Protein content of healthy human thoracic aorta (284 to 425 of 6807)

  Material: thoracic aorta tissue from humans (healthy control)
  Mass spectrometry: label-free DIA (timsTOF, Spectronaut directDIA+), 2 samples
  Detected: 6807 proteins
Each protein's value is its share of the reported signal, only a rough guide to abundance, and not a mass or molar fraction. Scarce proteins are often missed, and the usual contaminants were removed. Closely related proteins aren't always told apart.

{"Rank": 284, "Gene name": "APOE", "Protein": "Apolipoprotein E", "Abundance (ppm)": 600}
{"Rank": 285, "Gene name": "AMBP", "Protein": "Protein AMBP", "Abundance (ppm)": 590}
{"Rank": 286, "Gene name": "MYH1", "Protein": "Myosin-1", "Abundance (ppm)": 590}
{"Rank": 287, "Gene name": "CRYAB", "Protein": "Alpha-crystallin B chain", "Abundance (ppm)": 590}
{"Rank": 288, "Gene name": "IGKV3-20", "Protein": "Immunoglobulin kappa variable 3-20", "Abundance (ppm)": 590}
{"Rank": 289, "Gene name": "CALR", "Protein": "Calreticulin", "Abundance (ppm)": 580}
{"Rank": 290, "Gene name": "LAMA4", "Protein": "Laminin subunit alpha 4", "Abundance (ppm)": 580}
{"Rank": 291, "Gene name": "PARVA", "Protein": "Alpha-parvin", "Abundance (ppm)": 580}
{"Rank": 292, "Gene name": "F2", "Protein": "Prothrombin", "Abundance (ppm)": 570}
{"Rank": 293, "Gene name": "ASPN", "Protein": "Asporin", "Abundance (ppm)": 570}
{"Rank": 294, "Gene name": "RETSAT", "Protein": "All-trans-retinol 13,14-reductase", "Abundance (ppm)": 560}
{"Rank": 295, "Gene name": "FNBP1L", "Protein": "Formin-binding protein 1-like", "Abundance (ppm)": 560}
{"Rank": 296, "Gene name": "SORBS1", "Protein": "Sorbin and SH3 domain-containing protein 1", "Abundance (ppm)": 560}
{"Rank": 297, "Gene name": "GNAS", "Protein": "Guanine nucleotide-binding protein G(s) subunit alpha isoforms short", "Abundance (ppm)": 550}
{"Rank": 298, "Gene name": "ACTR2", "Protein": "Actin-related protein 2", "Abundance (ppm)": 550}
{"Rank": 299, "Gene name": "TMED5", "Protein": "Transmembrane emp24 domain-containing protein 5", "Abundance (ppm)": 550}
{"Rank": 300, "Gene name": "MGST1", "Protein": "Microsomal glutathione S-transferase 1", "Abundance (ppm)": 550}
{"Rank": 301, "Gene name": "RPS3", "Protein": "Small ribosomal subunit protein uS3", "Abundance (ppm)": 550}
{"Rank": 302, "Gene name": "PDLIM5", "Protein": "PDZ and LIM domain protein 5", "Abundance (ppm)": 540}
{"Rank": 303, "Gene name": "ACADVL", "Protein": "Very long-chain specific acyl-CoA dehydrogenase, mitochondrial", "Abundance (ppm)": 540}
{"Rank": 304, "Gene name": "COX4I1", "Protein": "Cytochrome c oxidase subunit 4 isoform 1, mitochondrial", "Abundance (ppm)": 540}
{"Rank": 305, "Gene name": "ATP5PO", "Protein": "ATP synthase peripheral stalk subunit OSCP, mitochondrial", "Abundance (ppm)": 540}
{"Rank": 306, "Gene name": "ANXA7", "Protein": "Annexin A7", "Abundance (ppm)": 540}
{"Rank": 307, "Gene name": "GANAB", "Protein": "Neutral alpha-glucosidase AB", "Abundance (ppm)": 530}
{"Rank": 308, "Gene name": "EIF4A1", "Protein": "Eukaryotic initiation factor 4A-I", "Abundance (ppm)": 530}
{"Rank": 309, "Gene name": "IQGAP1", "Protein": "Ras GTPase-activating-like protein IQGAP1", "Abundance (ppm)": 530}
{"Rank": 310, "Gene name": "TES", "Protein": "Testin", "Abundance (ppm)": 530}
{"Rank": 311, "Gene name": "CMA1", "Protein": "Chymase", "Abundance (ppm)": 520}
{"Rank": 312, "Gene name": "LASP1", "Protein": "LIM and SH3 domain protein 1", "Abundance (ppm)": 520}
{"Rank": 313, "Gene name": "KNG1", "Protein": "Kininogen-1", "Abundance (ppm)": 520}
{"Rank": 314, "Gene name": "IGFBP7", "Protein": "Insulin-like growth factor-binding protein 7", "Abundance (ppm)": 520}
{"Rank": 315, "Gene name": "CBR1", "Protein": "Carbonyl reductase [NADPH] 1", "Abundance (ppm)": 520}
{"Rank": 316, "Gene name": "ATP1A1", "Protein": "Sodium/potassium-transporting ATPase subunit alpha-1", "Abundance (ppm)": 520}
{"Rank": 317, "Gene name": "EPB42", "Protein": "Protein 4.2", "Abundance (ppm)": 520}
{"Rank": 318, "Gene name": "SERPINF1", "Protein": "Pigment epithelium-derived factor", "Abundance (ppm)": 520}
{"Rank": 319, "Gene name": "ACOT1", "Protein": "Acyl-coenzyme A thioesterase 1", "Abundance (ppm)": 520}
{"Rank": 320, "Gene name": "RPLP0", "Protein": "Large ribosomal subunit protein uL10", "Abundance (ppm)": 520}
{"Rank": 321, "Gene name": "TMEM43", "Protein": "Transmembrane protein 43", "Abundance (ppm)": 510}
{"Rank": 322, "Gene name": "AGPAT2", "Protein": "1-acyl-sn-glycerol-3-phosphate acyltransferase beta", "Abundance (ppm)": 510}
{"Rank": 323, "Gene name": "VCP", "Protein": "Transitional endoplasmic reticulum ATPase", "Abundance (ppm)": 510}
{"Rank": 324, "Gene name": "BCAM", "Protein": "Basal cell adhesion molecule", "Abundance (ppm)": 510}
{"Rank": 325, "Gene name": "VDAC1", "Protein": "Non-selective voltage-gated ion channel VDAC1", "Abundance (ppm)": 510}
{"Rank": 326, "Gene name": "PARK7", "Protein": "Parkinson disease protein 7", "Abundance (ppm)": 510}
{"Rank": 327, "Gene name": "CAVIN2", "Protein": "Caveolae-associated protein 2", "Abundance (ppm)": 500}
{"Rank": 328, "Gene name": "FABP5", "Protein": "Fatty acid-binding protein 5", "Abundance (ppm)": 500}
{"Rank": 329, "Gene name": "SEPTIN2", "Protein": "Septin-2", "Abundance (ppm)": 500}
{"Rank": 330, "Gene name": "GOLGB1", "Protein": "Golgin subfamily B member 1", "Abundance (ppm)": 500}
{"Rank": 331, "Gene name": "ALDH6A1", "Protein": "Methylmalonate-semialdehyde/malonate-semialdehyde dehydrogenase [acylating], mitochondrial", "Abundance (ppm)": 500}
{"Rank": 332, "Gene name": "MRTO4", "Protein": "mRNA turnover protein 4 homolog", "Abundance (ppm)": 500}
{"Rank": 333, "Gene name": "PGAM1", "Protein": "Phosphoglycerate mutase 1", "Abundance (ppm)": 500}
{"Rank": 334, "Gene name": "BSG", "Protein": "Basigin", "Abundance (ppm)": 490}
{"Rank": 335, "Gene name": "PDLIM1", "Protein": "PDZ and LIM domain protein 1", "Abundance (ppm)": 490}
{"Rank": 336, "Gene name": "LAMP1", "Protein": "Lysosome-associated membrane glycoprotein 1", "Abundance (ppm)": 490}
{"Rank": 337, "Gene name": "PGRMC2", "Protein": "Membrane-associated progesterone receptor component 2", "Abundance (ppm)": 480}
{"Rank": 338, "Gene name": "AZGP1", "Protein": "Zinc-alpha-2-glycoprotein", "Abundance (ppm)": 480}
{"Rank": 339, "Gene name": "IGKV3-7", "Protein": "Probable non-functional immunoglobulin kappa variable 3-7", "Abundance (ppm)": 480}
{"Rank": 340, "Gene name": "DECR1", "Protein": "2,4-dienoyl-CoA reductase [(3E)-enoyl-CoA-producing], mitochondrial", "Abundance (ppm)": 480}
{"Rank": 341, "Gene name": "ALDH9A1", "Protein": "4-trimethylaminobutyraldehyde dehydrogenase", "Abundance (ppm)": 470}
{"Rank": 342, "Gene name": "HSPA9", "Protein": "Stress-70 protein, mitochondrial", "Abundance (ppm)": 470}
{"Rank": 343, "Gene name": "ATP5F1C", "Protein": "ATP synthase F(1) complex subunit gamma, mitochondrial", "Abundance (ppm)": 470}
{"Rank": 344, "Gene name": "RPS16", "Protein": "Small ribosomal subunit protein uS9", "Abundance (ppm)": 470}
{"Rank": 345, "Gene name": "CD44", "Protein": "CD44 antigen", "Abundance (ppm)": 460}
{"Rank": 346, "Gene name": "ATP5MG", "Protein": "ATP synthase F(0) complex subunit g, mitochondrial", "Abundance (ppm)": 460}
{"Rank": 347, "Gene name": "TXN", "Protein": "Thioredoxin", "Abundance (ppm)": 460}
{"Rank": 348, "Gene name": "ETFA", "Protein": "Electron transfer flavoprotein subunit alpha, mitochondrial", "Abundance (ppm)": 460}
{"Rank": 349, "Gene name": "CAVIN3", "Protein": "Caveolae-associated protein 3", "Abundance (ppm)": 460}
{"Rank": 350, "Gene name": "CP", "Protein": "Ceruloplasmin", "Abundance (ppm)": 450}
{"Rank": 351, "Gene name": "ANXA3", "Protein": "Annexin A3", "Abundance (ppm)": 450}
{"Rank": 352, "Gene name": "ACAA2", "Protein": "3-ketoacyl-CoA thiolase, mitochondrial", "Abundance (ppm)": 450}
{"Rank": 353, "Gene name": "SEPTIN7", "Protein": "Septin-7", "Abundance (ppm)": 450}
{"Rank": 354, "Gene name": "SORBS2", "Protein": "Sorbin and SH3 domain containing 2", "Abundance (ppm)": 450}
{"Rank": 355, "Gene name": "IGHV3-30-3", "Protein": "Immunoglobulin heavy variable 3-30-3", "Abundance (ppm)": 450}
{"Rank": 356, "Gene name": "HLA-A", "Protein": "HLA class I histocompatibility antigen, A alpha chain", "Abundance (ppm)": 440}
{"Rank": 357, "Gene name": "SLC25A5", "Protein": "ADP/ATP translocase 2", "Abundance (ppm)": 440}
{"Rank": 358, "Gene name": "MTHFD2", "Protein": "Bifunctional methylenetetrahydrofolate dehydrogenase/cyclohydrolase, mitochondrial", "Abundance (ppm)": 440}
{"Rank": 359, "Gene name": "FABP3", "Protein": "Fatty acid-binding protein, heart", "Abundance (ppm)": 440}
{"Rank": 360, "Gene name": "PYGB", "Protein": "Glycogen phosphorylase, brain form", "Abundance (ppm)": 440}
{"Rank": 361, "Gene name": "LAMB1", "Protein": "Laminin subunit beta-1", "Abundance (ppm)": 430}
{"Rank": 362, "Gene name": "RNH1", "Protein": "Ribonuclease inhibitor", "Abundance (ppm)": 430}
{"Rank": 363, "Gene name": "SELENBP1", "Protein": "Methanethiol oxidase", "Abundance (ppm)": 430}
{"Rank": 364, "Gene name": "IDH1", "Protein": "Isocitrate dehydrogenase [NADP] cytoplasmic", "Abundance (ppm)": 430}
{"Rank": 365, "Gene name": "YWHAG", "Protein": "14-3-3 protein gamma", "Abundance (ppm)": 430}
{"Rank": 366, "Gene name": "SERPING1", "Protein": "Plasma protease C1 inhibitor", "Abundance (ppm)": 430}
{"Rank": 367, "Gene name": "RACK1", "Protein": "Small ribosomal subunit protein RACK1", "Abundance (ppm)": 430}
{"Rank": 368, "Gene name": "ATP5MF", "Protein": "ATP synthase F(0) complex subunit f, mitochondrial", "Abundance (ppm)": 420}
{"Rank": 369, "Gene name": "CAPZA2", "Protein": "F-actin-capping protein subunit alpha-2", "Abundance (ppm)": 420}
{"Rank": 370, "Gene name": "TMEM109", "Protein": "Voltage-gated monoatomic cation channel TMEM109", "Abundance (ppm)": 420}
{"Rank": 371, "Gene name": "TPP1", "Protein": "Tripeptidyl-peptidase 1", "Abundance (ppm)": 420}
{"Rank": 372, "Gene name": "HNRNPU", "Protein": "Heterogeneous nuclear ribonucleoprotein U", "Abundance (ppm)": 420}
{"Rank": 373, "Gene name": "RPL30", "Protein": "Large ribosomal subunit protein eL30", "Abundance (ppm)": 420}
{"Rank": 374, "Gene name": "TGFB1I1", "Protein": "Transforming growth factor beta-1-induced transcript 1 protein", "Abundance (ppm)": 420}
{"Rank": 375, "Gene name": "CDC42", "Protein": "Cell division control protein 42 homolog", "Abundance (ppm)": 420}
{"Rank": 376, "Gene name": "PDIA6", "Protein": "Protein disulfide-isomerase A6", "Abundance (ppm)": 420}
{"Rank": 377, "Gene name": "ALDH1A2", "Protein": "Retinal dehydrogenase 2", "Abundance (ppm)": 420}
{"Rank": 378, "Gene name": "RPL11", "Protein": "Large ribosomal subunit protein uL5", "Abundance (ppm)": 410}
{"Rank": 379, "Gene name": "ECH1", "Protein": "Delta(3,5)-Delta(2,4)-dienoyl-CoA isomerase, mitochondrial", "Abundance (ppm)": 410}
{"Rank": 380, "Gene name": "PHB2", "Protein": "Prohibitin-2", "Abundance (ppm)": 410}
{"Rank": 381, "Gene name": "H1-0", "Protein": "Histone H1.0", "Abundance (ppm)": 410}
{"Rank": 382, "Gene name": "SERPINH1", "Protein": "Serpin H1", "Abundance (ppm)": 410}
{"Rank": 383, "Gene name": "MT-CO2", "Protein": "Cytochrome c oxidase subunit 2", "Abundance (ppm)": 400}
{"Rank": 384, "Gene name": "CPNE3", "Protein": "Copine-3", "Abundance (ppm)": 400}
{"Rank": 385, "Gene name": "CCT8", "Protein": "T-complex protein 1 subunit theta", "Abundance (ppm)": 400}
{"Rank": 386, "Gene name": "ECHS1", "Protein": "Enoyl-CoA hydratase, mitochondrial", "Abundance (ppm)": 400}
{"Rank": 387, "Gene name": "ERLIN2", "Protein": "Erlin-2", "Abundance (ppm)": 400}
{"Rank": 388, "Gene name": "CLIC4", "Protein": "Chloride intracellular channel protein 4", "Abundance (ppm)": 400}
{"Rank": 389, "Gene name": "IGHG4", "Protein": "Immunoglobulin heavy constant gamma 4", "Abundance (ppm)": 390}
{"Rank": 390, "Gene name": "PTGIS", "Protein": "Prostacyclin synthase", "Abundance (ppm)": 390}
{"Rank": 391, "Gene name": "RALB", "Protein": "Ras-related protein Ral-B", "Abundance (ppm)": 390}
{"Rank": 392, "Gene name": "SLPI", "Protein": "Antileukoproteinase", "Abundance (ppm)": 390}
{"Rank": 393, "Gene name": "EFTUD2", "Protein": "116 kDa U5 small nuclear ribonucleoprotein component", "Abundance (ppm)": 390}
{"Rank": 394, "Gene name": "PRXL2A", "Protein": "Peroxiredoxin-like 2A", "Abundance (ppm)": 390}
{"Rank": 395, "Gene name": "MFAP5", "Protein": "Microfibrillar-associated protein 5", "Abundance (ppm)": 390}
{"Rank": 396, "Gene name": "OLFML1", "Protein": "Olfactomedin-like protein 1", "Abundance (ppm)": 390}
{"Rank": 397, "Gene name": "IGKV3-11", "Protein": "Immunoglobulin kappa variable 3-11", "Abundance (ppm)": 380}
{"Rank": 398, "Gene name": "RPL6", "Protein": "Large ribosomal subunit protein eL6", "Abundance (ppm)": 380}
{"Rank": 399, "Gene name": "RSU1", "Protein": "Ras suppressor protein 1", "Abundance (ppm)": 380}
{"Rank": 400, "Gene name": "TUBB2A", "Protein": "Tubulin beta-2A chain", "Abundance (ppm)": 380}
{"Rank": 401, "Gene name": "HNRNPC", "Protein": "Heterogeneous nuclear ribonucleoproteins C1/C2", "Abundance (ppm)": 380}
{"Rank": 402, "Gene name": "HLA-DRB1", "Protein": "HLA class II histocompatibility antigen, DRB1 beta chain", "Abundance (ppm)": 380}
{"Rank": 403, "Gene name": "PSAP", "Protein": "Prosaposin", "Abundance (ppm)": 380}
{"Rank": 404, "Gene name": "RPS14", "Protein": "Small ribosomal subunit protein uS11", "Abundance (ppm)": 380}
{"Rank": 405, "Gene name": "ALDH1B1", "Protein": "Aldehyde dehydrogenase X, mitochondrial", "Abundance (ppm)": 380}
{"Rank": 406, "Gene name": "CORO1B", "Protein": "Coronin-1B", "Abundance (ppm)": 380}
{"Rank": 407, "Gene name": "MYADM", "Protein": "Myeloid-associated differentiation marker", "Abundance (ppm)": 380}
{"Rank": 408, "Gene name": "RAN", "Protein": "GTP-binding nuclear protein Ran", "Abundance (ppm)": 380}
{"Rank": 409, "Gene name": "ACTR3", "Protein": "Actin-related protein 3", "Abundance (ppm)": 380}
{"Rank": 410, "Gene name": "CFHR1", "Protein": "Complement factor H related 1", "Abundance (ppm)": 380}
{"Rank": 411, "Gene name": "SLC4A1", "Protein": "Band 3 anion transport protein", "Abundance (ppm)": 380}
{"Rank": 412, "Gene name": "ARPC4", "Protein": "Actin-related protein 2/3 complex subunit 4", "Abundance (ppm)": 380}
{"Rank": 413, "Gene name": "ARHGAP1", "Protein": "Rho GTPase-activating protein 1", "Abundance (ppm)": 380}
{"Rank": 414, "Gene name": "LMNB2", "Protein": "Lamin-B2", "Abundance (ppm)": 370}
{"Rank": 415, "Gene name": "RAB7A", "Protein": "Ras-related protein Rab-7a", "Abundance (ppm)": 370}
{"Rank": 416, "Gene name": "ARPC2", "Protein": "Actin-related protein 2/3 complex subunit 2", "Abundance (ppm)": 370}
{"Rank": 417, "Gene name": "RPL12", "Protein": "Large ribosomal subunit protein uL11", "Abundance (ppm)": 370}
{"Rank": 418, "Gene name": "TXNDC5", "Protein": "Thioredoxin domain-containing protein 5", "Abundance (ppm)": 370}
{"Rank": 419, "Gene name": "PLG", "Protein": "Plasminogen", "Abundance (ppm)": 370}
{"Rank": 420, "Gene name": "ARF1", "Protein": "ADP-ribosylation factor 1", "Abundance (ppm)": 370}
{"Rank": 421, "Gene name": "CAT", "Protein": "Catalase", "Abundance (ppm)": 370}
{"Rank": 422, "Gene name": "VDAC3", "Protein": "Non-selective voltage-gated ion channel VDAC3", "Abundance (ppm)": 370}
{"Rank": 423, "Gene name": "PGM1", "Protein": "Phosphoglucomutase-1", "Abundance (ppm)": 360}
{"Rank": 424, "Gene name": "PFN2", "Protein": "Profilin-2", "Abundance (ppm)": 360}
{"Rank": 425, "Gene name": "CAPN2", "Protein": "Calpain-2 catalytic subunit", "Abundance (ppm)": 360}